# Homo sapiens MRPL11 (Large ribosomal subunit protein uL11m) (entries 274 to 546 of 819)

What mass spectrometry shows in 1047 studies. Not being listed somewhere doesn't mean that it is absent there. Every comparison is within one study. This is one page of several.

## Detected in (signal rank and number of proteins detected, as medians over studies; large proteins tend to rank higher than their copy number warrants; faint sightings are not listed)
prostate cancer organoids | rank 2000 of 7100 (1 study)
CD8+ CAR-T cells | rank 1900 of 6400 (1 study)
HCC1937 cells | rank 1600 of 4100 (1 study)
nasal mucosa | rank 1500 of 4000 (1 study)
colon organoids | rank 2100 of 7500 (1 study)
craniopharyngioma | rank 1500 of 3600 (1 study)
stem cell-derived islets | rank 1700 of 4700 (1 study)
A549-ACE2 cells | rank 1800 of 5700 (3 studies, 1300 to 2900)
OE19 cells | rank 1400 of 3200 (1 study)
SKOV3-IP1 cells | rank 2000 of 6300 (1 study)
JHOC-5 cells | rank 2000 of 6900 (2 studies, 1700 to 2400)
iPSC-derived cardioids | rank 1700 of 4600 (1 study)
A549-ACE2 cells (Homo sapiens with Severe acute respiratory syndrome coronavirus 2) | rank 1900 of 5700 (3 studies, 1300 to 3200)
LUHMES cells | rank 1700 of 4700 (2 studies)
kidney tubular epithelial cells | rank 2400 of 9200 (1 study)
iPSC-derived microglia | rank 2000 of 6700 (2 studies, 1400 to 2700)
C-28/I2 cells | rank 1500 of 3800 (1 study)
telencephalic organoids | rank 1900 of 5900 (1 study)
liver metastasis | rank 2100 of 7000 (1 study)
K562 cells | rank 2000 of 6000 (18 studies, middle half 1900 to 2200)
ES-2 cells | rank 1700 of 4800 (1 study)
SK-OV-3 cells | rank 1600 of 3900 (5 studies, 180 to 2200)
cholangiocytes | rank 2200 of 7500 (1 study)
intracellular in epithelial cells (Pseudomonas aeruginosa with Homo sapiens) | rank 1600 of 4200 (1 study)
fibroblasts (Homo sapiens with Human betaherpesvirus 5) | rank 2100 of 6900 (1 study)
HepAD38 cells | rank 1700 of 4400 (1 study)
glioblastoma stem cells | rank 1200 of 2500 (1 study)
MDA-MB-415 cells | rank 1600 of 4000 (1 study)
prefrontal cortex | rank 2300 of 8500 (1 study)
NCI-H2030 cells | rank 1900 of 5600 (2 studies, 1200 to 2600)
T2 cells | rank 1700 of 4700 (1 study)
ME-1 cells | rank 1900 of 5800 (1 study)
SD-1 cells | rank 1900 of 5700 (1 study)
BEAS-2B cells | rank 1800 of 5200 (2 studies, 1300 to 2400)
right atrium | rank 1800 of 5200 (2 studies, 1600 to 2100)
HMEC-1 cells | rank 1500 of 3300 (1 study)
bile duct | rank 1700 of 4600 (1 study)
U937 cells | rank 1900 of 5800 (5 studies, 1200 to 3000)
HSMM-C3 cells | rank 1600 of 4100 (1 study)
Huh-7 Lunet cells | rank 1300 of 2700 (1 study)
N/TERT keratinocytes | rank 1800 of 4700 (1 study)
melanoma | rank 2000 of 6100 (2 studies, 1900 to 2100)
RD cells (Homo sapiens with Enterovirus A71) | rank 1300 of 2600 (1 study)
iPSC-derived cardiomyocyte differentiation culture | rank 1700 of 4400 (1 study)
coronary artery endothelial cells | rank 1800 of 4700 (3 studies, 1500 to 1800)
IGROV1 cells | rank 1900 of 5200 (1 study)
AC16 cells | rank 2100 of 6500 (2 studies, 2000 to 2200)
OCI-AML2 cells | rank 1900 of 5200 (2 studies, 930 to 2800)
SK-N-SH cells (Homo sapiens with West Nile virus) | rank 1500 of 3200 (1 study)
A1847 cells | rank 1700 of 4400 (1 study)
MDA-MB-231 cells | rank 1800 of 4700 (33 studies, middle half 1400 to 2200)
H1299 cells | rank 2200 of 7300 (3 studies, 1800 to 2400)
NUGC cells | rank 1200 of 2200 (1 study)
heart left ventricle | rank 1900 of 5500 (3 studies, 1800 to 3100)
heart | rank 1700 of 4200 (3 studies, 1600 to 2400)
JeKo-1 cells | rank 2000 of 5500 (1 study)
SK-N-SH cells (Homo sapiens with Japanese encephalitis virus) | rank 1500 of 3200 (1 study)
Ewing sarcoma xenograft tumors (Homo sapiens with Mus musculus) | rank 2000 of 5600 (1 study)
H1792 cells | rank 1400 of 2900 (1 study)
glioblastoma cells | rank 2100 of 6400 (5 studies, 1800 to 3000)
kidney cortex | rank 1800 of 4600 (2 studies)
NBL-S cells | rank 1700 of 3900 (1 study)
B cells | rank 1900 of 4900 (2 studies, 1800 to 1900)
temporal artery | rank 1700 of 4200 (1 study)
SeAx cells | rank 1600 of 3500 (1 study)
skeletal muscle myotubes | rank 1600 of 3600 (1 study)
HFFF-TERT fibroblasts (Homo sapiens with Vaccinia virus) | rank 2200 of 6900 (2 studies, 1600 to 2900)
cerebral organoids | rank 2200 of 6500 (6 studies, 960 to 3300)
cultured breast cell line | rank 2200 of 6900 (1 study)
KURAMOCHI cells | rank 1900 of 5100 (1 study)
K029A cells | rank 2200 of 6600 (1 study)
neuroblastoma cells | rank 1700 of 3800 (1 study)
EOL-1 cells | rank 2100 of 5900 (1 study)
AsPC-1 cells | rank 1700 of 4000 (3 studies, 1600 to 2200)
left ventricle | rank 2000 of 5600 (4 studies, 1700 to 2600)
pancreatic duct-like organoids | rank 2000 of 5200 (2 studies, 1700 to 2200)
aortic smooth muscle cells | rank 2000 of 5300 (1 study)
ERα-CALUX cells | rank 1900 of 4700 (1 study)
HFFF-TERT fibroblasts | rank 2300 of 6900 (2 studies, 1600 to 2900)
HFFF-TERT fibroblasts (Homo sapiens with human cytomegalovirus) | rank 2300 of 7300 (1 study)
CaOV3 cells | rank 2000 of 5000 (1 study)
MKN45 cells | rank 1400 of 2400 (1 study)
ovarian clear cell carcinoma cells | rank 2200 of 6100 (1 study)
Ewing sarcoma cells | rank 2400 of 7300 (1 study)
EGI-1 cells | rank 2100 of 5800 (1 study)
urothelial tumoroids | rank 1700 of 3800 (1 study)
OE33 cells | rank 1900 of 4600 (2 studies, 1400 to 2300)
SK-MEL-2 cells | rank 2200 of 6600 (1 study)
nasal epithelium ALI culture | rank 1800 of 4300 (1 study)
A375 cells | rank 2100 of 5900 (12 studies, middle half 1600 to 2300)
hTERT RPE-1 cells | rank 2400 of 7800 (2 studies, 2100 to 2800)
ARPE-19 cells | rank 2300 of 6600 (2 studies, 2100 to 2400)
iPSC-derived cardiac cells | rank 2300 of 6800 (1 study)
medulloblastoma | rank 2400 of 7700 (2 studies, 2000 to 2900)
lung tumor | rank 2300 of 6600 (3 studies, 2100 to 4400)
monocyte-derived macrophages | rank 2100 of 5800 (5 studies, 1700 to 3800)
MUTZ-3 cells | rank 1800 of 4200 (1 study)
dermal lymphatic endothelial cells | rank 1900 of 4600 (1 study)
A673 cells | rank 2200 of 5900 (2 studies, 1500 to 2800)
NIH:OVCAR-3 cells | rank 2000 of 4900 (1 study)
EBC-1 cells | rank 2000 of 5000 (2 studies, 1900 to 2000)
pluripotent stem cells | rank 2100 of 5600 (1 study)
mesenchymal stem cells | rank 2300 of 6900 (2 studies, 2200 to 2500)
PC-3 cells | rank 2300 of 6900 (7 studies, 1100 to 2800)
DLD-1 cells | rank 1800 of 4200 (8 studies, middle half 1700 to 2000)
limbal epithelial stem cells | rank 1800 of 4100 (1 study)
umbilical vein endothelial cells | rank 2100 of 5600 (4 studies, 1100 to 2600)
choroid plexus organoids | rank 2300 of 6300 (1 study)
adipocytes | rank 1700 of 3700 (2 studies, 1400 to 2100)
THP-1 cells (Homo sapiens with Mycobacterium marinum) | rank 1600 of 3100 (1 study)
RCC4 cells | rank 2300 of 6300 (1 study)
JSQ-3 cells | rank 1600 of 3300 (1 study)
nasal epithelium ALI culture (Homo sapiens with Severe acute respiratory syndrome coronavirus 2) | rank 1900 of 4300 (1 study)
H460 cells | rank 2000 of 4800 (2 studies, 1900 to 2100)
colon | rank 1900 of 4400 (6 studies, 690 to 2400)
endothelial cells | rank 1900 of 4300 (1 study)
KMS-34 cells | rank 2000 of 4700 (1 study)
monocytes | rank 1800 of 3900 (1 study)
SK-HEP-1 cells | rank 1700 of 3600 (1 study)
THP-1 macrophages | rank 2100 of 5500 (7 studies, 1700 to 2400)
RKO cells | rank 2200 of 5900 (7 studies, 1300 to 4000)
lung microvascular endothelial cells | rank 2000 of 4600 (1 study)
143B cells | rank 1900 of 4500 (1 study)
cancer-associated fibroblasts | rank 2400 of 6700 (2 studies, 1700 to 3000)
urothelial tumor cells | rank 1800 of 3700 (1 study)
myocardium | rank 2200 of 6000 (1 study)
PLB-985 cells | rank 2200 of 5900 (1 study)
MAST109 cells | rank 2700 of 8700 (1 study)
OVCAR-8 cells | rank 2300 of 6300 (2 studies, 1700 to 2900)
iPSC-derived neuronal cells | rank 2600 of 7600 (1 study)
esophagus | rank 2000 of 4600 (4 studies, 1300 to 3700)
SQ20B cells | rank 1700 of 3200 (1 study)
LM3 cells | rank 2100 of 5300 (1 study)
bone marrow stromal stem cells | rank 1800 of 3700 (1 study)
BT-549 cells | rank 2300 of 5900 (4 studies, 1300 to 4100)
podocytes | rank 1600 of 2900 (1 study)
brainstem organoids | rank 1600 of 3000 (1 study)
A431/CCKBR cells | rank 1800 of 3500 (1 study)
breast tumor | rank 2000 of 4400 (6 studies, 560 to 2900)
iPSC-derived midbrain dopaminergic neurons | rank 2400 of 6800 (2 studies, 1800 to 3100)
HFF-1 cells (Homo sapiens with Human betaherpesvirus 5) | rank 2100 of 5100 (1 study)
fibroblasts (Homo sapiens with human cytomegalovirus) | rank 2400 of 6600 (1 study)
pelvis bone marrow | rank 2200 of 5500 (1 study)
brain microvascular endothelial cells | rank 2100 of 4900 (5 studies, 1900 to 2500)
AMO-1 cells | rank 1900 of 3900 (2 studies, 580 to 3200)
SIG-M5 cells | rank 2300 of 5800 (1 study)
induced regulatory T cells | rank 1800 of 3500 (1 study)
NCI-H292 cells | rank 1400 of 2000 (1 study)
Ramos cells | rank 2000 of 4500 (5 studies, 1000 to 2500)
olfactory neuroepithelial cells | rank 1600 of 2900 (1 study)
iPSC-derived myoblasts | rank 2300 of 5700 (1 study)
tumor pericytes | rank 2300 of 5600 (1 study)
hematopoietic stem cells | rank 1800 of 3500 (1 study)
amniotic fluid cells | rank 1600 of 2700 (1 study)
LPS141 cells | rank 2500 of 6600 (1 study)
left atrium | rank 2200 of 5300 (1 study)
colorectal tumor | rank 2400 of 6100 (3 studies, 2200 to 4100)
HFF-1 cells | rank 2300 of 5400 (3 studies, 1600 to 2700)
IMR-32 cells | rank 1700 of 3200 (1 study)
MKN cells | rank 1500 of 2200 (1 study)
2102Ep cells | rank 1700 of 3200 (1 study)
middle temporal gyrus | rank 1800 of 3200 (1 study)
SW48 cells | rank 1800 of 3400 (1 study)
HPDE cells | rank 1600 of 2500 (1 study)
hESC-derived organoids | rank 2600 of 7200 (1 study)
activated CD4+ T cells | rank 1800 of 3400 (1 study)
acute myeloid leukemia cells | rank 2000 of 4300 (1 study)
iPSC-derived podocytes | rank 1800 of 3400 (1 study)
blastocyst | rank 2400 of 5800 (1 study)
VM-Cub-1 cells | rank 1500 of 2400 (1 study)
fibroblasts | rank 2600 of 6800 (5 studies, 1800 to 3700)
liver spheroids | rank 2400 of 5900 (1 study)
ovarian tumor | rank 2700 of 7300 (3 studies, 2600 to 4000)
DU145 cells | rank 2500 of 6200 (2 studies, 2300 to 2700)
iPS cells | rank 2100 of 4300 (3 studies, 1400 to 3000)
colorectal adenoma | rank 2300 of 5200 (2 studies, 2000 to 2600)
KG-1a cells | rank 2500 of 6000 (1 study)
myotubes | rank 1900 of 3700 (2 studies, 1600 to 2200)
colorectal cancer organoids | rank 2200 of 4600 (4 studies, 450 to 2600)
hepatic stellate cells | rank 2600 of 6400 (1 study)
Mast97 cells | rank 3000 of 8700 (1 study)
anterior lens capsule | rank 2400 of 5500 (1 study)
vertebra bone marrow | rank 2400 of 5400 (1 study)
adrenal gland | rank 2700 of 6900 (2 studies, 2000 to 3400)
RPTEC/TERT1 cells | rank 2000 of 4000 (1 study)
LS1034 cells | rank 2900 of 7900 (1 study)
PL45 cells | rank 1600 of 2500 (1 study)
interventricular septum | rank 2400 of 5400 (1 study)
trophoblast stem cells | rank 2300 of 5200 (2 studies, 2000 to 2600)
peripheral blood mononuclear cells | rank 2600 of 6100 (4 studies, 1600 to 3500)
colon mucosa | rank 2100 of 4200 (1 study)
SUP-T1 cells | rank 1700 of 2700 (2 studies, 1300 to 2100)
KCNR cells | rank 3100 of 8700 (1 study)
iPSC-derived astrocytes (Homo sapiens with JC polyomavirus) | rank 2900 of 7600 (1 study)
breast | rank 2700 of 6600 (2 studies, 1600 to 3800)
imBMEP-A cells | rank 2000 of 3500 (1 study)
HEL cells | rank 2500 of 5500 (1 study)
peripheral blood leukocytes | rank 2100 of 4100 (1 study)
pancreatic islets | rank 2500 of 5800 (2 studies, 1600 to 3400)
dermal fibroblasts | rank 2500 of 5800 (7 studies, 340 to 3400)
midbrain organoids | rank 2600 of 6300 (1 study)
OCI-AML5 cells | rank 2600 of 5900 (1 study)
alveolar type 2 epithelial cells | rank 1700 of 2600 (1 study)
ACHN cells | rank 2000 of 3400 (1 study)
Hs 766T cells | rank 1700 of 2700 (1 study)
OMM2.5 cells | rank 1900 of 3400 (1 study)
right atrial appendage | rank 2100 of 3900 (1 study)
bone marrow mesenchymal progenitor cells | rank 2000 of 3500 (1 study)
gingival fibroblasts (Homo sapiens with Human alphaherpesvirus 1) | rank 2400 of 5200 (1 study)
CD8+ T cells | rank 1800 of 2900 (1 study)
differentiated neurons | rank 1900 of 3200 (1 study)
RMG-1 cells | rank 1700 of 2500 (1 study)
subcutaneous adipose tissue | rank 2300 of 4800 (2 studies, 1200 to 3400)
skeletal muscle | rank 2200 of 4200 (3 studies, 1900 to 2400)
GSC456 glioblastoma stem cells | rank 2800 of 7000 (1 study)
RC-K8 cells | rank 3000 of 7800 (1 study)
chronic lymphocytic leukemia cells | rank 2200 of 4000 (2 studies, 1800 to 2600)
KG-1 cells | rank 2600 of 6000 (1 study)
glioblastoma primary cells | rank 1900 of 3200 (1 study)
HCT-15 cells | rank 2600 of 5900 (2 studies, 2400 to 2900)
KARPAS-45 cells | rank 2000 of 3400 (1 study)
neural stem cell spheroids | rank 1800 of 2600 (1 study)
H4 neuroglioma cells | rank 2000 of 3500 (1 study)
LN-229 cells | rank 1900 of 2900 (1 study)
UM-UC-3 cells | rank 2200 of 4100 (2 studies, 2100 to 2300)
MFM223 and MDA-MB-231 cells | rank 2900 of 6900 (1 study)
hepatocytes | rank 2300 of 4300 (6 studies, 1300 to 2500)
SUIT-2 cells | rank 1700 of 2500 (1 study)
cardiac organoids | rank 2500 of 5200 (2 studies, 2000 to 3100)
exocrine pancreas parenchyma | rank 2700 of 5900 (1 study)
lung | rank 3300 of 8800 (3 studies, 1800 to 4200)
SKM-1 cells | rank 2700 of 6000 (1 study)
OMM2.3 cells | rank 2000 of 3300 (1 study)
kidney | rank 2100 of 3400 (4 studies, 1400 to 2600)
epithelial cells | rank 1900 of 2900 (1 study)
cardiac microtissue | rank 2000 of 3300 (1 study)
soleus muscle | rank 2400 of 4700 (2 studies, 1600 to 3200)
SiHa cells (Homo sapiens with Human papillomavirus type 16) | rank 2200 of 3900 (1 study)
QH cells | rank 2100 of 3500 (1 study)
neuroepithelial stem cells | rank 2000 of 3200 (1 study)
iris | rank 1900 of 2800 (1 study)
MM6 cells | rank 2800 of 5900 (1 study)
liver | rank 2600 of 5100 (9 studies, middle half 2500 to 3200)
cervical squamous cell carcinoma cells | rank 2900 of 6300 (1 study)
ovarian carcinoma | rank 2400 of 4400 (1 study)
PL-21 cells | rank 2700 of 5700 (1 study)
transplanted colon organoids | rank 2500 of 4700 (1 study)
CD34+ bone marrow cells | rank 2300 of 4100 (1 study)
451Lu cells | rank 2300 of 4000 (1 study)
oral squamous cell carcinoma | rank 2400 of 4600 (1 study)
LGG275 astrocytoma cells | rank 2600 of 5300 (1 study)
pancreas | rank 2900 of 6300 (2 studies, 2500 to 3300)
kidney organoids | rank 2400 of 4200 (1 study)
Mono-Mac-6 cells | rank 2800 of 6000 (1 study)
naive T cells | rank 2700 of 5400 (1 study)
SCC61 cells | rank 2100 of 3300 (1 study)
ML-2 cells | rank 2800 of 5800 (1 study)
cortical organoids | rank 2600 of 4900 (3 studies, 2300 to 3000)
D283 Med cells | rank 3600 of 9600 (1 study)
Caki-1 cells | rank 2100 of 3400 (1 study)
left ventricle myocardium | rank 2000 of 2800 (1 study)
NB4 cells | rank 2600 of 4900 (2 studies, 2400 to 2900)
tonsil | rank 2700 of 5000 (1 study)
CCRF-CEM cells | rank 2300 of 3600 (1 study)
patient-derived glioblastoma cells | rank 2400 of 4100 (1 study)
BJ-5ta cells | rank 3000 of 6400 (1 study)
SET-2 cells | rank 2900 of 5900 (1 study)
HEL92.1.7 cells | rank 2900 of 5800 (1 study)
trophectoderm stem cells | rank 2100 of 3000 (1 study)
H226 cells | rank 2100 of 3100 (1 study)
teratoma | rank 2200 of 3400 (1 study)
RS4;11 cells | rank 2900 of 5800 (1 study)
macrophages | rank 2400 of 3900 (1 study)